ppiA, Peptidyl-prolyl cis-trans isomerase in Cupriavidus necator

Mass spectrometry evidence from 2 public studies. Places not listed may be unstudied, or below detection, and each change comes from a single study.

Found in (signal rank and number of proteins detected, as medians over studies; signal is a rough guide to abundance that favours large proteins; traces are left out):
cultured cells; rank 420 of 3100 (2 studies, 230 to 620)

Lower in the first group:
Cupriavidus necator H16 cells from substrate-limited chemostats; dilution rate 0.25 per h vs 0.05 per h, both fructose-limited: 5.3-fold (n=4)
Cupriavidus necator H16 cells from substrate-limited chemostats; dilution rate 0.25 per h vs 0.05 per h, both formate-limited: 2.5-fold (n=4)